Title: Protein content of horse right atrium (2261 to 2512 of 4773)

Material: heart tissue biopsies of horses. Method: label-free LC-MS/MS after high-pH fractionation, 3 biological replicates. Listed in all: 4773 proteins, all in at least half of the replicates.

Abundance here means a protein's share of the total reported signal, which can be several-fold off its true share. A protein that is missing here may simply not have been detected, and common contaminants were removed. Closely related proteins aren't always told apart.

SNCG (synuclein, gamma (breast cancer-specific protein 1)) [ENSECAP00000011056]: 28 ppm; SF1 (splicing factor 1) [ENSECAP00000022087]: 28 ppm; CAMK1 (calcium/calmodulin-dependent protein kinase I) [ENSECAP00000021205]: 28 ppm; MRPS16 (mitochondrial ribosomal protein S16) [ENSECAP00000007099]: 28 ppm; TIGAR (chromosome 12 open reading frame 5) [ENSECAP00000016677]: 28 ppm; ENSECAG00000017750 (RAB guanine nucleotide exchange factor (GEF) 1) [ENSECAP00000015485]: 28 ppm; ATXN2 (ataxin 2) [ENSECAP00000012492]: 28 ppm; MYH9 (myosin, heavy chain 9, non-muscle) [ENSECAP00000019320]: 28 ppm; MYDGF (chromosome 19 open reading frame 10) [ENSECAP00000022493]: 28 ppm; GOLGA3 (golgin A3) [ENSECAP00000008679]: 28 ppm; EIF1AX (Uncharacterized protein) [ENSECAP00000004767]: 28 ppm; MTA2 (metastasis associated 1 family, member 2) [ENSECAP00000008166]: 28 ppm; USP4 (ubiquitin specific peptidase 4 (proto-oncogene)) [ENSECAP00000016951]: 28 ppm; MNDA (myeloid cell nuclear differentiation antigen) [ENSECAP00000018381]: 28 ppm; SYNPO2 (synaptopodin 2) [ENSECAP00000015737]: 28 ppm; SSR4 (signal sequence receptor, delta) [ENSECAP00000020667]: 28 ppm.
ENSECAG00000004674 (Uncharacterized protein) [ENSECAP00000003144]: 28 ppm; CAPG (capping protein (actin filament), gelsolin-like) [ENSECAP00000012946]: 28 ppm; MRPL46 (mitochondrial ribosomal protein L46) [ENSECAP00000005741]: 28 ppm; CHGB (chromogranin B (secretogranin 1)) [ENSECAP00000013426]: 28 ppm; ISCA1 (iron-sulfur cluster assembly 1) [ENSECAP00000009311]: 28 ppm; WDR61 (WD repeat domain 61) [ENSECAP00000004466]: 28 ppm; DARS2 (aspartyl-tRNA synthetase 2, mitochondrial) [ENSECAP00000003808]: 28 ppm; OXR1 (oxidation resistance 1) [ENSECAP00000020030]: 28 ppm; FILIP1 (filamin A interacting protein 1) [ENSECAP00000016493]: 28 ppm; MTOR (mechanistic target of rapamycin (serine/threonine kinase)) [ENSECAP00000014529]: 28 ppm; SDCBP (syndecan binding protein (syntenin)) [ENSECAP00000012968]: 28 ppm; STUB1 (STIP1 homology and U-box containing protein 1, E3 ubiquitin protein ligase) [ENSECAP00000012268]: 28 ppm; UGDH (UDP-glucose 6-dehydrogenase) [ENSECAP00000012636]: 28 ppm; LSM8 (LSM8 homolog, U6 small nuclear RNA associated (S. cerevisiae)) [ENSECAP00000021451]: 28 ppm; SRRT (serrate, RNA effector molecule) [ENSECAP00000010508]: 28 ppm; LGALSL (lectin, galactoside-binding-like) [ENSECAP00000015712]: 27 ppm.
SELENOW (Equus caballus selenoprotein W, 1 (SEPW1), mRNA.) [ENSECAP00000005049]: 27 ppm; ATL3 (atlastin GTPase 3) [ENSECAP00000017626]: 27 ppm; SDHAF4 (chromosome 6 open reading frame 57) [ENSECAP00000018733]: 27 ppm; ADRM1 (adhesion regulating molecule 1) [ENSECAP00000012220]: 27 ppm; HNRNPF (Uncharacterized protein) [ENSECAP00000002228]: 27 ppm; ENSECAG00000000325 (Uncharacterized protein) [ENSECAP00000002356]: 27 ppm; ARPC1B (actin related protein 2/3 complex, subunit 1B, 41kDa) [ENSECAP00000022584]: 27 ppm; DNAJC13 (DnaJ (Hsp40) homolog, subfamily C, member 13) [ENSECAP00000019484]: 27 ppm; ARHGEF7 (Rho guanine nucleotide exchange factor (GEF) 7) [ENSECAP00000017584]: 27 ppm; ATL2 (atlastin GTPase 2) [ENSECAP00000021215]: 27 ppm; UBE2O (ubiquitin-conjugating enzyme E2O) [ENSECAP00000005478]: 27 ppm; SEC62 (SEC62 homolog (S. cerevisiae)) [ENSECAP00000014784]: 27 ppm; SEMA3C (sema domain, immunoglobulin domain (Ig), short basic domain, secreted, (semaphorin) 3C) [ENSECAP00000018730]: 27 ppm; LIAS (lipoic acid synthetase) [ENSECAP00000013379]: 27 ppm; ERO1A (ERO1-like (S. cerevisiae)) [ENSECAP00000011563]: 27 ppm; SBK3 (SH3 domain binding kinase family, member 3) [ENSECAP00000017225]: 27 ppm.
PRKCDBP (protein kinase C, delta binding protein) [ENSECAP00000000535]: 27 ppm; ZW10 (zw10 kinetochore protein) [ENSECAP00000009910]: 27 ppm; SLC9A3R2 (solute carrier family 9, subfamily A (NHE3, cation proton antiporter 3), member 3 regulator 2) [ENSECAP00000011167]: 27 ppm; RPIA (ribose 5-phosphate isomerase A) [ENSECAP00000009745]: 27 ppm; LBR (Uncharacterized protein) [ENSECAP00000009281]: 27 ppm; SPON1 (spondin 1, extracellular matrix protein) [ENSECAP00000018447]: 27 ppm; CHMP5 (charged multivesicular body protein 5) [ENSECAP00000007753]: 27 ppm; MRPS6 (mitochondrial ribosomal protein S6) [ENSECAP00000010341]: 27 ppm; ABCF1 (ATP-binding cassette, sub-family F (GCN20), member 1) [ENSECAP00000022858]: 27 ppm; UCHL5 (ubiquitin carboxyl-terminal hydrolase L5) [ENSECAP00000010880]: 27 ppm; EPB42 (erythrocyte membrane protein band 4.2) [ENSECAP00000020052]: 27 ppm; MRPL43 (mitochondrial ribosomal protein L43) [ENSECAP00000017590]: 27 ppm; SFXN3 (sideroflexin 3) [ENSECAP00000017081]: 26 ppm; FN3KRP (fructosamine 3 kinase related protein) [ENSECAP00000011438]: 26 ppm; RCN3 (reticulocalbin 3, EF-hand calcium binding domain) [ENSECAP00000008379]: 26 ppm; ENSECAG00000007112 (Uncharacterized protein) [ENSECAP00000005176]: 26 ppm.
KPNA3 (karyopherin alpha 3 (importin alpha 4)) [ENSECAP00000013960]: 26 ppm; POLR2B (polymerase (RNA) II (DNA directed) polypeptide B, 140kDa) [ENSECAP00000011680]: 26 ppm; SCARA5 (scavenger receptor class A, member 5) [ENSECAP00000011623]: 26 ppm, detected in 2 of 3; NFIB (nuclear factor I/B) [ENSECAP00000022157]: 26 ppm; MRPL3 (mitochondrial ribosomal protein L3) [ENSECAP00000014303]: 26 ppm; CHID1 (chitinase domain containing 1) [ENSECAP00000011745]: 26 ppm; INPPL1 (inositol polyphosphate phosphatase-like 1) [ENSECAP00000014690]: 26 ppm; ENSECAG00000003847 (Purine nucleoside phosphorylase) [ENSECAP00000002936]: 26 ppm; ERLIN1 (ER lipid raft associated 1) [ENSECAP00000015959]: 26 ppm; CENPV (centromere protein V) [ENSECAP00000004187]: 26 ppm; CC2D1B (coiled-coil and C2 domain containing 1B) [ENSECAP00000022948]: 26 ppm; CORO1A (coronin, actin binding protein, 1A) [ENSECAP00000022406]: 26 ppm; MOV10 (Mov10 RISC complex RNA helicase) [ENSECAP00000009732]: 26 ppm; PPP3CC (protein phosphatase 3, catalytic subunit, gamma isozyme) [ENSECAP00000008085]: 26 ppm; USP10 (ubiquitin specific peptidase 10) [ENSECAP00000016122]: 26 ppm; ITSN1 (intersectin 1 (SH3 domain protein)) [ENSECAP00000011417]: 26 ppm.
GGA1 (golgi-associated, gamma adaptin ear containing, ARF binding protein 1) [ENSECAP00000011602]: 26 ppm; PKIA (protein kinase (cAMP-dependent, catalytic) inhibitor alpha) [ENSECAP00000019743]: 26 ppm; MRPS18B (mitochondrial ribosomal protein S18B) [ENSECAP00000020015]: 26 ppm; ANKRD13A (ankyrin repeat domain 13A) [ENSECAP00000019865]: 26 ppm; EXOC7 (exocyst complex component 7) [ENSECAP00000012928]: 26 ppm; RANGAP1 (Ran GTPase activating protein 1) [ENSECAP00000021662]: 26 ppm; PRPSAP1 (phosphoribosyl pyrophosphate synthetase-associated protein 1) [ENSECAP00000011350]: 26 ppm; GPX8 (glutathione peroxidase 8 (putative)) [ENSECAP00000020718]: 26 ppm; OBSL1 (obscurin-like 1) [ENSECAP00000007486]: 26 ppm; FAM210A (family with sequence similarity 210, member A) [ENSECAP00000005431]: 26 ppm; CLASP2 (cytoplasmic linker associated protein 2) [ENSECAP00000014474]: 26 ppm; CHMP6 (charged multivesicular body protein 6) [ENSECAP00000010785]: 26 ppm; CCDC6 (coiled-coil domain containing 6) [ENSECAP00000004668]: 26 ppm; ANTXR2 (anthrax toxin receptor 2) [ENSECAP00000016060]: 25 ppm; PCYT1A (phosphate cytidylyltransferase 1, choline, alpha) [ENSECAP00000015236]: 25 ppm; MYBBP1A (MYB binding protein (P160) 1a) [ENSECAP00000021710]: 25 ppm.
HSPH1 (heat shock 105kDa/110kDa protein 1) [ENSECAP00000016537]: 25 ppm; PDCD4 (programmed cell death 4 (neoplastic transformation inhibitor)) [ENSECAP00000018369]: 25 ppm; TBCD (tubulin folding cofactor D) [ENSECAP00000008801]: 25 ppm; TAPBP (TAP binding protein (tapasin)) [ENSECAP00000013197]: 25 ppm; SYNJ2BP (Equus caballus synaptojanin 2 binding protein (SYNJ2BP), mRNA.) [ENSECAP00000010798]: 25 ppm; HARS2 (histidyl-tRNA synthetase 2, mitochondrial) [ENSECAP00000012597]: 25 ppm; SLC6A2 (solute carrier family 6 (neurotransmitter transporter), member 2) [ENSECAP00000009824]: 25 ppm; MUL1 (mitochondrial E3 ubiquitin protein ligase 1) [ENSECAP00000013139]: 25 ppm; FXN (frataxin) [ENSECAP00000016646]: 25 ppm; DNAJC3 (DnaJ (Hsp40) homolog, subfamily C, member 3) [ENSECAP00000007529]: 25 ppm; RPA1 (Uncharacterized protein) [ENSECAP00000021468]: 25 ppm; ITPR2 (inositol 1,4,5-trisphosphate receptor, type 2) [ENSECAP00000007581]: 25 ppm; DNAJC2 (DnaJ (Hsp40) homolog, subfamily C, member 2) [ENSECAP00000006190]: 25 ppm; ACTL6A (actin-like 6A) [ENSECAP00000011372]: 25 ppm; STAU1 (staufen double-stranded RNA binding protein 1) [ENSECAP00000011108]: 25 ppm; AP3D1 (adaptor-related protein complex 3, delta 1 subunit) [ENSECAP00000013113]: 25 ppm.
RCN2 (reticulocalbin 2, EF-hand calcium binding domain) [ENSECAP00000014202]: 25 ppm; TXLNB (taxilin beta) [ENSECAP00000007937]: 25 ppm; UBE2I (ubiquitin-conjugating enzyme E2I) [ENSECAP00000013531]: 25 ppm; SH3GL1 (SH3-domain GRB2-like 1) [ENSECAP00000022327]: 25 ppm; INMT (Uncharacterized protein) [ENSECAP00000012196]: 25 ppm; EMC2 (ER membrane protein complex subunit 2) [ENSECAP00000008336]: 25 ppm; LSM2 (LSM2 homolog, U6 small nuclear RNA associated (S. cerevisiae)) [ENSECAP00000016292]: 25 ppm; LRRC59 (leucine rich repeat containing 59) [ENSECAP00000015725]: 25 ppm; PTGR1 (prostaglandin reductase 1) [ENSECAP00000003538]: 25 ppm; ENSECAG00000011095 (Eukaryotic translation elongation factor epsilon-1-like protein) [ENSECAP00000008934]: 25 ppm; API5 (apoptosis inhibitor 5) [ENSECAP00000020113]: 25 ppm; ATXN2L (ataxin 2-like) [ENSECAP00000005722]: 25 ppm; GNPNAT1 (glucosamine-phosphate N-acetyltransferase 1) [ENSECAP00000017219]: 25 ppm; MTFR1L (mitochondrial fission regulator 1-like) [ENSECAP00000006772]: 25 ppm; SF3B3 (splicing factor 3b, subunit 3, 130kDa) [ENSECAP00000011754]: 25 ppm; FHOD3 (formin homology 2 domain containing 3) [ENSECAP00000018738]: 25 ppm.
CCDC47 (coiled-coil domain containing 47) [ENSECAP00000012066]: 25 ppm; RPRD1B (regulation of nuclear pre-mRNA domain containing 1B) [ENSECAP00000015816]: 25 ppm; SGCE (sarcoglycan, epsilon) [ENSECAP00000017868]: 25 ppm; C1orf198 (chromosome 1 open reading frame 198) [ENSECAP00000010828]: 24 ppm; VPS13A (vacuolar protein sorting 13 homolog A (S. cerevisiae)) [ENSECAP00000018809]: 24 ppm; RAB5C (RAB5C, member RAS oncogene family) [ENSECAP00000022622]: 24 ppm; EXOC3 (exocyst complex component 3) [ENSECAP00000008335]: 24 ppm; MT-ND1 (NADH-ubiquinone oxidoreductase chain 1) [P48652]: 24 ppm; TPD52 (tumor protein D52) [ENSECAP00000011786]: 24 ppm; PTK2 (protein tyrosine kinase 2) [ENSECAP00000013072]: 24 ppm; SNX4 (sorting nexin 4) [ENSECAP00000007012]: 24 ppm; CISD3 (CDGSH iron sulfur domain 3) [ENSECAP00000009781]: 24 ppm; SUN2 (Sad1 and UNC84 domain containing 2) [ENSECAP00000001880]: 24 ppm; AGPAT2 (1-acylglycerol-3-phosphate O-acyltransferase 2) [ENSECAP00000008883]: 24 ppm; C16orf62 (chromosome 16 open reading frame 62) [ENSECAP00000006740]: 24 ppm; RNF114 (ring finger protein 114) [ENSECAP00000005405]: 24 ppm.
MCU (mitochondrial calcium uniporter) [ENSECAP00000004498]: 24 ppm; FARS2 (phenylalanyl-tRNA synthetase 2, mitochondrial) [ENSECAP00000000176]: 24 ppm; MRPL14 (mitochondrial ribosomal protein L14) [ENSECAP00000010436]: 24 ppm; TUBG1 (Tubulin gamma chain) [ENSECAP00000013975]: 24 ppm; CHAMP1 (chromosome alignment maintaining phosphoprotein 1) [ENSECAP00000019455]: 24 ppm, detected in 2 of 3; DCAF1 (Vpr (HIV-1) binding protein) [ENSECAP00000000355]: 24 ppm; PCTP (phosphatidylcholine transfer protein) [ENSECAP00000016836]: 24 ppm; LARS2 (leucyl-tRNA synthetase 2, mitochondrial) [ENSECAP00000021951]: 24 ppm; GNPDA1 (glucosamine-6-phosphate deaminase 1) [ENSECAP00000020574]: 24 ppm; ARIH2 (ariadne RBR E3 ubiquitin protein ligase 2) [ENSECAP00000009005]: 24 ppm; STAMBP (STAM binding protein) [ENSECAP00000002935]: 24 ppm; GAPDHS (glyceraldehyde-3-phosphate dehydrogenase, spermatogenic) [ENSECAP00000003459]: 24 ppm; COLGALT1 (collagen beta(1-O)galactosyltransferase 1) [ENSECAP00000020933]: 24 ppm; MRPL28 (mitochondrial ribosomal protein L28) [ENSECAP00000020166]: 24 ppm; CMC2 (C-x(9)-C motif containing 2) [ENSECAP00000000668]: 24 ppm; PRMT1 (protein arginine methyltransferase 1) [ENSECAP00000021645]: 24 ppm.
ATG7 (autophagy related 7) [ENSECAP00000020211]: 24 ppm; MRPS14 (mitochondrial ribosomal protein S14) [ENSECAP00000008939]: 24 ppm; SCRIB (scribbled planar cell polarity protein) [ENSECAP00000012003]: 24 ppm; FAF1 (Fas (TNFRSF6) associated factor 1) [ENSECAP00000006721]: 24 ppm; PRKCG (protein kinase C, gamma) [ENSECAP00000017253]: 24 ppm, detected in 2 of 3; FKBP8 (FK506 binding protein 8, 38kDa) [ENSECAP00000010306]: 24 ppm; ELAC2 (elaC ribonuclease Z 2) [ENSECAP00000022742]: 24 ppm; CHL1 (cell adhesion molecule L1-like) [ENSECAP00000022381]: 24 ppm; TECR (trans-2,3-enoyl-CoA reductase) [ENSECAP00000016737]: 23 ppm; PRPH (peripherin) [ENSECAP00000008755]: 23 ppm; COX20 (COX20 cytochrome C oxidase assembly factor) [ENSECAP00000006102]: 23 ppm; RPS6KA3 (ribosomal protein S6 kinase, 90kDa, polypeptide 3) [ENSECAP00000010128]: 23 ppm; ITPA (inosine triphosphatase (nucleoside triphosphate pyrophosphatase)) [ENSECAP00000011891]: 23 ppm; LPGAT1 (lysophosphatidylglycerol acyltransferase 1) [ENSECAP00000011121]: 23 ppm; ARIH1 (ariadne RBR E3 ubiquitin protein ligase 1) [ENSECAP00000017194]: 23 ppm; EXOC1 (exocyst complex component 1) [ENSECAP00000021433]: 23 ppm.
GAP43 (growth associated protein 43) [ENSECAP00000012901]: 23 ppm; MRPS33 (mitochondrial ribosomal protein S33) [ENSECAP00000011364]: 23 ppm; LIMD1 (LIM domains containing 1) [ENSECAP00000021656]: 23 ppm; ENSECAG00000000612 (Uncharacterized protein) [ENSECAP00000000410]: 23 ppm; VPS45 (vacuolar protein sorting 45 homolog (S. cerevisiae)) [ENSECAP00000011913]: 23 ppm; ARHGEF37 (Rho guanine nucleotide exchange factor (GEF) 37) [ENSECAP00000020245]: 23 ppm; GLB1 (galactosidase, beta 1) [ENSECAP00000010300]: 23 ppm; TP53BP1 (tumor protein p53 binding protein 1) [ENSECAP00000006683]: 23 ppm; PSPC1 (paraspeckle component 1) [ENSECAP00000014974]: 23 ppm; COA6 (cytochrome c oxidase assembly factor 6 homolog (S. cerevisiae)) [ENSECAP00000005245]: 23 ppm; EXOC8 (Equus caballus exocyst complex component 8 (EXOC8), mRNA.) [ENSECAP00000002316]: 23 ppm; DEK (DEK proto-oncogene) [ENSECAP00000010223]: 23 ppm; GK (glycerol kinase) [ENSECAP00000004737]: 23 ppm; ENSECAG00000019760 (Succinate dehydrogenase assembly factor 2, mitochondrial) [ENSECAP00000017239]: 23 ppm; LETMD1 (LETM1 domain containing 1) [ENSECAP00000012089]: 23 ppm; MTIF3 (mitochondrial translational initiation factor 3) [ENSECAP00000014249]: 23 ppm.
CHMP2B (charged multivesicular body protein 2B) [ENSECAP00000008301]: 23 ppm; CPVL (carboxypeptidase, vitellogenic-like) [ENSECAP00000022355]: 23 ppm; NUCB2 (nucleobindin 2) [ENSECAP00000014621]: 23 ppm; XRCC6 (X-ray repair complementing defective repair in Chinese hamster cells 6) [ENSECAP00000015554]: 23 ppm; ARMC10 (armadillo repeat containing 10) [ENSECAP00000009285]: 23 ppm; RALY (RALY heterogeneous nuclear ribonucleoprotein) [ENSECAP00000010288]: 23 ppm; DDX58 (DEAD (Asp-Glu-Ala-Asp) box polypeptide 58) [ENSECAP00000019669]: 23 ppm; BOLA3 (bolA family member 3) [ENSECAP00000007471]: 23 ppm; METAP1D (methionyl aminopeptidase type 1D (mitochondrial)) [ENSECAP00000019136]: 23 ppm; EMILIN1 (elastin microfibril interfacer 1) [ENSECAP00000022732]: 23 ppm; PIP4K2C (phosphatidylinositol-5-phosphate 4-kinase, type II, gamma) [ENSECAP00000011321]: 23 ppm; BUB3 (BUB3 mitotic checkpoint protein) [ENSECAP00000007934]: 23 ppm; SLC20A2 (solute carrier family 20 (phosphate transporter), member 2) [ENSECAP00000000137]: 23 ppm; MOGS (mannosyl-oligosaccharide glucosidase) [ENSECAP00000001554]: 23 ppm; PNPLA8 (patatin-like phospholipase domain containing 8) [ENSECAP00000010726]: 23 ppm; MRPL13 (mitochondrial ribosomal protein L13) [ENSECAP00000018680]: 23 ppm.
SLC25A21 (solute carrier family 25 (mitochondrial oxoadipate carrier), member 21) [ENSECAP00000002319]: 23 ppm; VPS33A (Uncharacterized protein) [ENSECAP00000019260]: 23 ppm; MRPL50 (mitochondrial ribosomal protein L50) [ENSECAP00000001680]: 23 ppm; ZC3H15 (zinc finger CCCH-type containing 15) [ENSECAP00000015012]: 23 ppm; ENSECAG00000012583 (Uncharacterized protein) [ENSECAP00000010325]: 23 ppm; USE1 (unconventional SNARE in the ER 1 homolog (S. cerevisiae)) [ENSECAP00000016138]: 23 ppm; NOP58 (NOP58 ribonucleoprotein) [ENSECAP00000022291]: 23 ppm; TRA2B (transformer 2 beta homolog (Drosophila)) [ENSECAP00000010651]: 22 ppm; TOMM6 (translocase of outer mitochondrial membrane 6 homolog (yeast)) [ENSECAP00000015522]: 22 ppm; PNPO (pyridoxamine 5-phosphate oxidase) [ENSECAP00000012764]: 22 ppm; DIP2C (DIP2 disco-interacting protein 2 homolog C (Drosophila)) [ENSECAP00000007346]: 22 ppm; PPIH (peptidylprolyl isomerase H (cyclophilin H)) [ENSECAP00000007790]: 22 ppm; MAN2B1 (Uncharacterized protein) [ENSECAP00000020403]: 22 ppm; CD81 (CD81 molecule) [ENSECAP00000022192]: 22 ppm; KCTD12 (potassium channel tetramerization domain containing 12) [ENSECAP00000001381]: 22 ppm; PYROXD2 (pyridine nucleotide-disulphide oxidoreductase domain 2) [ENSECAP00000003836]: 22 ppm.
GPX7 (glutathione peroxidase 7) [ENSECAP00000018433]: 22 ppm; PLCB4 (phospholipase C, beta 4) [ENSECAP00000010960]: 22 ppm; MRPS28 (mitochondrial ribosomal protein S28) [ENSECAP00000013010]: 22 ppm; SHMT1 (serine hydroxymethyltransferase 1 (soluble)) [ENSECAP00000013833]: 22 ppm; TARS2 (threonyl-tRNA synthetase 2, mitochondrial (putative)) [ENSECAP00000012043]: 22 ppm; PREPL (prolyl endopeptidase-like) [ENSECAP00000004656]: 22 ppm; TAOK1 (TAO kinase 1) [ENSECAP00000004818]: 22 ppm; ENSECAG00000019567 (Uncharacterized protein) [ENSECAP00000017612]: 22 ppm; CCAR1 (cell division cycle and apoptosis regulator 1) [ENSECAP00000014412]: 22 ppm; ITGB6 (integrin, beta 6) [ENSECAP00000019961]: 22 ppm, detected in 2 of 3; OSTF1 (osteoclast stimulating factor 1) [ENSECAP00000017307]: 22 ppm; RASL12 (RAS-like, family 12) [ENSECAP00000007217]: 22 ppm; UQCC1 (ubiquinol-cytochrome c reductase complex assembly factor 1) [ENSECAP00000009635]: 22 ppm; TNKS1BP1 (Uncharacterized protein) [ENSECAP00000013500]: 22 ppm; LANCL1 (LanC lantibiotic synthetase component C-like 1 (bacterial)) [ENSECAP00000007351]: 22 ppm; TIMMDC1 (translocase of inner mitochondrial membrane domain containing 1) [ENSECAP00000004306]: 22 ppm.
SYN2 (synapsin II) [ENSECAP00000002375]: 22 ppm; TBC1D4 (TBC1 domain family, member 4) [ENSECAP00000014333]: 22 ppm; UBA2 (ubiquitin-like modifier activating enzyme 2) [ENSECAP00000000109]: 22 ppm; PARS2 (prolyl-tRNA synthetase 2, mitochondrial (putative)) [ENSECAP00000003669]: 22 ppm; PIR (pirin (iron-binding nuclear protein)) [ENSECAP00000011413]: 22 ppm; CSNK1A1L (casein kinase 1, alpha 1) [ENSECAP00000003397]: 22 ppm; CNTN1 (contactin 1) [ENSECAP00000009677]: 22 ppm; EMC10 (ER membrane protein complex subunit 10) [ENSECAP00000010526]: 22 ppm; MRPS11 (mitochondrial ribosomal protein S11) [ENSECAP00000005324]: 22 ppm; SSR1 (signal sequence receptor, alpha) [ENSECAP00000017164]: 22 ppm; FAM136A (family with sequence similarity 136, member A) [ENSECAP00000015257]: 22 ppm; RBX1 (ring-box 1, E3 ubiquitin protein ligase) [ENSECAP00000018985]: 22 ppm.